scrib – Protein scribble homolog in Danio rerio [Q4H4B6]

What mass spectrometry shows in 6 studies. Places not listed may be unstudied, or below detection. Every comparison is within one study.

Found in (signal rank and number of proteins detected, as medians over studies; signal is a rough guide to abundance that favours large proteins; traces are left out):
• embryo — no. 1400 of 7700 (1 study)
• ventricle — no. 1400 of 5000 (1 study)
• atrium — no. 1800 of 5300 (1 study)
• liver — no. 1800 of 5200 (1 study)
• larval trunk — no. 2700 of 5700 (1 study)
• larva — no. 3000 of 6000 (1 study)
• sperm — no. 3200 of 4700 (1 study)